Macaca fascicularis ROCK1, Rho-associated protein kinase

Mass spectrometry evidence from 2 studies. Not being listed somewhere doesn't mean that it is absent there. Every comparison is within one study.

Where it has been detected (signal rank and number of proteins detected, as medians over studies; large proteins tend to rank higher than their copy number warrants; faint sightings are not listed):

spinal cord | no. 2500 of 5200 (1 study)
liver | no. 2700 of 4300 (1 study)
cerebral cortex | no. 3700 of 5300 (1 study)